**Mpdu1 Mannose-P-dolichol utilization defect 1 protein, Mus musculus [Q9R0Q9]**

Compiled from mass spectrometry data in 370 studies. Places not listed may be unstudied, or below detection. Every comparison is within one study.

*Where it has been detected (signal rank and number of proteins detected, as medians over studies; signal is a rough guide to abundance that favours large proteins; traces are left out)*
* gonadal white adipocytes | rank 440 of 7600 (1 study)
* spinal cord stem cell cultures | rank 730 of 7700 (1 study)
* IMG microglial cells | rank 760 of 7700 (2 studies, 570 to 950)
* KP-1 cells | rank 550 of 3600 (1 study)
* splenic red pulp macrophages | rank 820 of 6400 (1 study)
* retina | rank 750 of 4500 (11 studies, middle half 610 to 1500)
* kidney tubules | rank 950 of 6600 (1 study)
* primary neurons | rank 1100 of 9200 (1 study)
* rod photoreceptors | rank 400 of 1100 (1 study)
* marginal zone B cells | rank 880 of 4900 (1 study)
* splenic marginal zone B cells | rank 880 of 4900 (1 study)
* cortex | rank 1100 of 6700 (1 study)
* cultured microglia | rank 1100 of 7000 (1 study)
* cone photoreceptors | rank 450 of 1100 (1 study)
* peritoneal macrophages | rank 1100 of 6800 (1 study)
* KPK cells | rank 840 of 3700 (1 study)
* thymus | rank 1300 of 7900 (2 studies, 1200 to 1400)
* spinal cord macrophages | rank 1400 of 8400 (1 study)
* intestinal epithelial cells | rank 1300 of 7300 (1 study)
* prostate | rank 870 of 3100 (2 studies, 830 to 900)
* hippocampal neurons | rank 1400 of 7300 (2 studies, 900 to 1800)
* hepatocytes | rank 1000 of 3900 (5 studies, 610 to 3700)
* epididymal white adipose tissue | rank 1300 of 6200 (3 studies, 1000 to 3100)
* gonadal adipose tissue | rank 1300 of 6400 (1 study)
* kidney glomerulus | rank 1600 of 8800 (1 study)
* cardiac outflow tract | rank 1300 of 6200 (1 study)
* subcutaneous adipose tissue | rank 1300 of 6200 (2 studies, 780 to 1900)
* small intestine epithelium | rank 1100 of 4200 (2 studies, 970 to 1200)
* pancreas | rank 1400 of 7000 (3 studies, 640 to 1500)
* brain endothelial cells | rank 1200 of 4900 (4 studies, 600 to 1900)
* intestine | rank 1600 of 7600 (3 studies, 1200 to 1700)
* brown adipose tissue | rank 1200 of 4500 (10 studies, middle half 850 to 1500)
* cardiomyocytes | rank 1400 of 5500 (1 study)
* primary hepatocytes | rank 1300 of 4900 (2 studies, 1100 to 1600)
* subcutaneous white adipose tissue | rank 1500 of 6100 (3 studies, 1500 to 1800)
* stomach | rank 1700 of 7700 (3 studies, 1200 to 2800)
* inhibitory forebrain neurons | rank 1200 of 3800 (1 study)
* γδT17 cells | rank 1600 of 6100 (1 study)
* microglia | rank 1600 of 6100 (8 studies, middle half 1200 to 2700)
* cortical neurons | rank 1500 of 5100 (6 studies, 760 to 3300)
* bone marrow-derived macrophages | rank 1600 of 6200 (5 studies, 910 to 2400)
* tenocytes | rank 1700 of 6200 (1 study)
* gastruloids | rank 1500 of 5000 (1 study)
* paw skin | rank 1800 of 6900 (2 studies)
* embryonic stem cells | rank 1500 of 4900 (18 studies, middle half 870 to 1900)
* MIN6 cells | rank 2000 of 8300 (1 study)
* liver | rank 1600 of 5300 (57 studies, middle half 1100 to 2000)
* visceral adipose tissue | rank 1700 of 6300 (2 studies, 1100 to 2400)
* AML12 cells | rank 1700 of 5800 (2 studies, 1300 to 2000)
* pancreatic epithelial cells | rank 1600 of 5400 (1 study)
* jejunum | rank 1700 of 5400 (3 studies, 1100 to 1800)
* alveolar macrophages | rank 1400 of 4000 (1 study)
* neural stem cells | rank 1800 of 6200 (2 studies, 1300 to 2200)
* blood myeloid cells | rank 1700 of 6000 (1 study)
* C2C12 cells | rank 1800 of 6100 (2 studies, 690 to 2800)
* preosteoclasts | rank 1700 of 5600 (1 study)
* CD4+ T cells | rank 2000 of 7200 (4 studies, 1600 to 4700)
* dorsal root ganglion | rank 2100 of 7900 (3 studies, 1300 to 3700)
* colon | rank 1800 of 5700 (6 studies, 1300 to 2600)
* aortic root | rank 1200 of 2400 (1 study)
* BV-2 cells | rank 2000 of 7100 (2 studies, 1500 to 2500)
* small intestine | rank 1900 of 6000 (2 studies, 720 to 3000)
* pancreatic islets | rank 2200 of 8400 (3 studies, 1000 to 3200)
* sciatic nerve | rank 2100 of 7000 (3 studies, 1800 to 3000)
* CD8+ T cells | rank 2000 of 6900 (9 studies, middle half 1700 to 2400)
* forebrain excitatory neurons | rank 1700 of 4700 (1 study)
* gastric epithelial cells | rank 1700 of 4400 (1 study)
* kidney | rank 1900 of 5600 (16 studies, middle half 1500 to 2700)
* ileum | rank 2000 of 6100 (1 study)
* astrocytes | rank 2100 of 6800 (2 studies, 510 to 3600)
* cerebellum | rank 2000 of 6000 (5 studies, 860 to 3500)
* neural retina | rank 2000 of 6200 (2 studies, 830 to 3200)
* spleen | rank 2200 of 7000 (10 studies, middle half 1700 to 2600)
* proximal colon | rank 2000 of 5900 (1 study)
* cortical cultures | rank 1700 of 4200 (1 study)
* bEnd.3 cells | rank 2000 of 5300 (2 studies, 1500 to 2400)
* hypothalamus | rank 2200 of 6700 (4 studies, 1800 to 2800)
* Hepa 1-6 cells | rank 2100 of 6100 (2 studies, 910 to 3300)
* macrophages | rank 2000 of 5500 (2 studies, 1100 to 3000)
* cortical cultures (Mus musculus with Human alphaherpesvirus 1) | rank 1800 of 4100 (1 study)
* distal colon | rank 2200 of 6000 (1 study)
* Hoxb8-derived macrophages | rank 1800 of 4300 (1 study)
* intestinal organoids | rank 2100 of 5300 (2 studies, 1900 to 2200)
* glomerulus | rank 2000 of 5100 (2 studies, 2000 to 2100)
* hepatoma cells | rank 2700 of 8600 (1 study)
* brainstem | rank 2000 of 5000 (2 studies, 1900 to 2200)
* bone marrow | rank 2500 of 7600 (2 studies, 2100 to 3000)
* activated B cells | rank 2600 of 7800 (2 studies, 2400 to 2700)
* large intestine | rank 2500 of 7300 (1 study)
* circle of Willis | rank 1900 of 4000 (1 study)
* submandibular gland | rank 1900 of 3900 (1 study)
* mini-oocytes | rank 2300 of 6000 (1 study)
* colon epithelial cells | rank 2100 of 4700 (3 studies, 1300 to 4900)
* saliva | rank 1600 of 2700 (1 study)
* activated T cells | rank 1400 of 2300 (1 study)
* spleen B cells | rank 2300 of 5900 (2 studies, 2200 to 2500)
* mixed forebrain culture | rank 1800 of 3300 (1 study)
* brain | rank 2400 of 5900 (18 studies, middle half 1700 to 2700)
* cortico-hippocampal neurons | rank 1900 of 3800 (1 study)
* bone marrow-derived dendritic cells | rank 1800 of 3200 (1 study)
* hippocampus | rank 2400 of 5900 (16 studies, middle half 2000 to 3500)
* RAW264.7 cells | rank 2300 of 5100 (2 studies, 2100 to 2500)
* embryonic fibroblasts | rank 2600 of 6500 (14 studies, middle half 2200 to 3000)
* cytotoxic T cells | rank 2600 of 6600 (5 studies, 2400 to 2800)
* ovary | rank 2700 of 6900 (2 studies, 2000 to 3400)
* colon epithelium (Mus musculus with Citrobacter rodentium) | rank 2600 of 6300 (1 study)
* midbrain | rank 2300 of 5100 (1 study)
* sperm | rank 2100 of 4200 (3 studies, 1100 to 2300)
* activated splenocytes | rank 2400 of 5000 (1 study)
* NIH-3T3 cells | rank 2500 of 5500 (2 studies, 2400 to 2600)
* natural killer cells | rank 2300 of 4600 (1 study)
* testis | rank 2600 of 6200 (6 studies, 1300 to 5200)
* bone marrow neutrophils | rank 2200 of 4100 (2 studies, 1800 to 2600)
* CGR8 cells | rank 2700 of 6000 (1 study)
* lung | rank 3000 of 7300 (8 studies, middle half 2000 to 3800)
* embryo | rank 2600 of 5700 (1 study)
* skeletal muscle | rank 2800 of 6500 (3 studies, 2400 to 3100)
* nucleus pulposus | rank 2400 of 4300 (1 study)
* striatum | rank 2700 of 5700 (3 studies, 2500 to 5400)
* late 1-cell embryo | rank 2700 of 5200 (2 studies, 2300 to 3100)
* calvaria | rank 2500 of 4600 (1 study)
* MutuDC cells | rank 3100 of 6400 (1 study)
* heart | rank 2900 of 5400 (4 studies, 2500 to 3000)
* reprogrammed hepatocytes | rank 2400 of 3800 (1 study)
* T-cell blasts | rank 2500 of 4100 (1 study)
* lung neutrophils | rank 2500 of 4200 (1 study)
* AML cells | rank 3000 of 5600 (1 study)
* nucleus accumbens | rank 2900 of 5400 (1 study)
* T cells | rank 3300 of 6800 (2 studies, 2500 to 4100)
* cecum | rank 2600 of 4200 (1 study)
* left ventricle | rank 2900 of 5100 (2 studies, 2300 to 3400)
* mast cells | rank 3300 of 6600 (1 study)
* glomeruli | rank 4000 of 9700 (1 study)
* C2C12 myotubes | rank 3000 of 5400 (2 studies, 2200 to 3800)
* cerebral cortex | rank 3300 of 6700 (4 studies, 2100 to 4300)
* sublingual gland | rank 2600 of 3900 (1 study)
* blood basophils | rank 2500 of 3700 (1 study)
* pluripotent stem cells | rank 3500 of 7000 (1 study)
* blood progenitor cells | rank 3800 of 8300 (1 study)
* quadriceps muscle | rank 2900 of 4700 (2 studies, 2800 to 2900)
* colon (Mus musculus with Citrobacter rodentium) | rank 2900 of 4700 (1 study)
* calvarial osteoblasts | rank 2900 of 4800 (1 study)
* naive CD8+ T cells | rank 2900 of 4700 (2 studies, 2400 to 3500)
* Neuro-2a cells | rank 3600 of 7200 (2 studies, 2900 to 4400)
* peritoneal exudate cells | rank 3000 of 4700 (1 study)
* lineage-negative bone marrow cells | rank 2700 of 4000 (1 study)
* immortalized macrophages | rank 3000 of 4900 (1 study)
* muscle stem cells | rank 3300 of 5900 (2 studies, 2400 to 4300)
* peritoneal mast cells | rank 3000 of 4700 (1 study)
* forearm bone | rank 3500 of 6400 (1 study)
* prefrontal cortex | rank 3500 of 6200 (1 study)
* immortalized bone marrow-derived macrophages | rank 3500 of 6300 (1 study)
* spinal cord neural stem cells | rank 3300 of 5400 (1 study)
* B cells | rank 3700 of 6800 (2 studies, 3200 to 4200)
* somites | rank 4000 of 7500 (1 study)
* hematopoietic progenitor cells | rank 3800 of 6600 (1 study)
* head | rank 3600 of 5800 (1 study)
* anterior presomitic mesoderm | rank 4100 of 7500 (1 study)
* J774A.1 cells | rank 3700 of 5900 (1 study)
* aorta | rank 3400 of 4800 (1 study)
* Th2 cells | rank 4100 of 7100 (1 study)
* pelvis | rank 3900 of 6100 (1 study)
* round spermatids | rank 4000 of 6100 (2 studies, 3100 to 4800)
* BMA3.1A7 cells | rank 3800 of 5500 (1 study)
* thalamus | rank 4800 of 8800 (1 study)
* fibroblasts | rank 4600 of 7900 (1 study)
* thoracic aorta | rank 4600 of 7900 (1 study)
* pancreatic cancer cells | rank 4400 of 7100 (1 study)
* liver sinusoidal endothelial cells | rank 4200 of 6500 (1 study)
* B16-F10 cells | rank 4500 of 7400 (1 study)
* posterior presomitic mesoderm | rank 4600 of 7400 (1 study)
* femur | rank 4300 of 6200 (1 study)
* podocytes | rank 4800 of 7400 (1 study)

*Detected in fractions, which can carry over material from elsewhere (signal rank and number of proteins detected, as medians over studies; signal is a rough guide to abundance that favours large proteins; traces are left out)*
* bone marrow, membranes | rank 390 of 8500 (1 study)
* adipocytes, extracellular vesicles | rank 230 of 1800 (1 study)
* gonadal white adipocytes, culture medium | rank 640 of 6900 (1 study)
* liver, membranes | rank 340 of 1600 (1 study)
* C2C12 cells, cytoplasm | rank 720 of 6900 (1 study)
* brain, extracellular vesicles | rank 490 of 2500 (2 studies, 380 to 610)
* liver, mitochondria | rank 560 of 2700 (1 study)
* cortical neurons, membranes | rank 470 of 1900 (1 study)
* stem cells, chromatin | rank 830 of 4300 (1 study)
* brown adipocytes, mitochondria | rank 750 of 3200 (1 study)
* cortical neuron soma, soma | rank 1000 of 5800 (1 study)
* liver, cytoplasm | rank 1400 of 6600 (1 study)
* small intestinal epithelial cells, membranes | rank 1400 of 6400 (1 study)

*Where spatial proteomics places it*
* endoplasmic reticulum and golgi apparatus | E14TG2a cells

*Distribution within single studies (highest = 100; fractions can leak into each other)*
* blastocyst 100, late 1-cell embryo 70, 8-cell embryo 52, morula 45, down to MII oocytes 35
* cultured microglia 100, microglia 89, BV-2 cells 47
* liver 100, kidney 72, brain 44
* gonadal adipose tissue 100, subcutaneous white adipose tissue 80, stomach 63, brain 50, down to skeletal muscle 9
* fractions of neural stem cells: whole 100, nucleus 80, cytosol 16
* fractions of 4T1 cells: 2800 g pellet 100, motile vesicles 76, blebbisomes 26, large extracellular vesicles 14, down to small extracellular vesicles 4

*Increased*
* Compound 27 Elovl1 inhibitor (5 days) vs vehicle [cytoplasmic fraction of bone marrow cells from INR leukemic mice co-cultured with bone marrow endothelial cells]: 1.9x (n=3)
* CYLD-deficient vs wild-type, day 3 of reprogramming [mouse embryonic fibroblasts and early iPSC colonies during reprogramming with Yamanaka factors]: 1.8x (n=3)
* Elp3 knockout vs control, both with 50 nM rapamycin [mouse EPP2 pancreatic cancer cells with doxycycline-induced Cas9]: 1.8x (n=5)
* 72 h vs 0 h [mouse embryonic stem cell-derived gastruloids]: 1.6x (n=3)
* NPLC0393 vs no NPLC0393, both with CCl4 [liver of male C57BL/6 mice]: 1.6x (n=3)
* hepatocyte-specific Atg7 knockout vs control [cytoplasmic fraction of livers from 3-month-old C57BL/6 mice]: 2x
* hepatocyte Atg7 knockout with p62 S351A vs control [cytoplasmic fraction of livers from 3-month-old C57BL/6 mice]: 2.2x
* hepatocyte Atg7 knockout with p62 T352A vs control [cytoplasmic fraction of livers from 3-month-old C57BL/6 mice]: 1.7x
* bleomycin vs saline, in Vcan heterozygous mice [lung tissue of mice]: 1.7x (n=3)
* 4F mini-oocytes (day 21) vs in vivo fully grown oocytes [oocyte-like cells (mini-oocytes) induced in culture from mouse embryonic stem cells vs fully grown oocytes collected from ovaries of mice]: 3.1x (n=3)
* 8F mini-oocytes (day 21) vs in vivo fully grown oocytes [oocyte-like cells (mini-oocytes) induced in culture from mouse embryonic stem cells vs fully grown oocytes collected from ovaries of mice]: 5.4x (n=3)
* beta-cell Vps41 knockout vs floxed control [pancreatic islets of female mice]: 1.6x (n=3)
* beta-cell Atg7 knockout vs littermate control [islets of Langerhans from young adult mice]: 1.6x (n=3)
* AdipoR1 knockout vs wild type [neural retina of mice]: 1.6x (n=6)
* zygotene vs leptotene spermatocytes [sorted male germ cells from mouse testis]: 2.5x (n=3)
* early diplotene vs late pachytene spermatocytes [sorted male germ cells from mouse testis]: 1.7x (n=3)
* hypoxia vs normoxia, wild type [murine T cells]: 1.5x (n=4)

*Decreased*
* Myc knockout vs control [splenic follicular B cells from mice, sorted and activated in culture with anti-IgM and IL-4 for 24 h]: 2.5x (n=3)
* FOXK1 overexpression vs empty vector, both activated with CD3/CD28 for 24 h [primary CD4+ T cells from mice transduced with a Foxk1 vector vs primary CD4+ T cells from mice transduced with an empty vector]: 1.5x (n=4)
* Beng50 vs untreated, wild-type cells [cultured mouse cells with wild-type ZNG1]: 1.6x (n=4)
* 72 h of epiblast-like cell induction vs untreated [mouse embryonic stem cells (E14TG2a) differentiated towards epiblast-like cells]: 1.6x (n=4)
* serum/LIF steady state vs 2iL ground state [mouse E14Tg2a embryonic stem cells]: 2.3x (n=3)
* epiblast-like stem cells (72 h) vs 2iL ground state [mouse E14Tg2a embryonic stem cells]: 1.6x (n=3)
* 2iL to serum/LIF for 7 days vs 2iL [mouse E14Tg2a embryonic stem cells]: 1.9x (n=3)
* epiblast-like cells (48 h differentiation) vs naive embryonic stem cells, both wild type [epiblast-like cells differentiated for 48 h from mouse J1 embryonic stem cells vs naive mouse J1 embryonic stem cells cultured in 2i/LIF]: 2.8x (n=3)
* LPS (6 h) vs untreated [immortalized mouse macrophages (wild type)]: 1.5x (n=3)
* LPS (24 h) vs untreated, in MARCKS knockout cells [immortalized mouse macrophages with CRISPR MARCKS knockout]: 1.7x (n=3)
* postnatal day 30 vs postnatal day 1, wild type [whole lenses of postnatal day 30 C57BL/6J mice vs whole lenses of postnatal day 1 C57BL/6J mice]: 1.4x (n=3)
* CCl4 vs olive oil control [liver of male C57BL/6 mice]: 1.3x (n=3)
* LPS vs untreated, in ROSA control knockout cells [RAW264.7-Dox-Cas9 mouse macrophage cells with Cas9 induced by doxycycline]: 1.6x (n=3)
* early pachytene vs zygotene spermatocytes [sorted male germ cells from mouse testis]: 1.5x (n=3)

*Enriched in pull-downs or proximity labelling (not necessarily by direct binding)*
* RACK2 pull-down vs beads without RACK2 [pull-downs with avidin beads from mouse liver lysate]: 3.1x (n=2)

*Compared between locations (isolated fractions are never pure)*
* MoVes vs small EVs [extracellular vesicles from mouse 4T1 breast cancer cells]: 20x higher (n=3)
* MoVes vs large EVs [extracellular vesicles from mouse 4T1 breast cancer cells]: 4.5x higher (n=3)
* brain capillary fraction vs whole brain lysate [Mus musculus]: 2.5x higher (n=4)
* isolated brain endothelial cells vs full brain tissue [Mus musculus]: 2.2x higher (n=4)
* cTECs vs mTECs [Mus musculus]: 1.3x lower (n=3)
* kidney vs brain [Mus musculus]: 1.6x higher (n=2)
* lobule layer 8 vs lobule layer 1 [hepatocytes sorted by CD73 and E-cadherin from mouse liver]: 1.6x lower (n=5)
* liver vs brain [Mus musculus]: 2.3x higher (n=2)
* nucleus vs cytosol [mouse neural stem cells]: 3.9x higher (n=4)
* epithelial cell-enriched fraction vs whole jejunum tissue [Mus musculus]: 1.8x higher (n=9)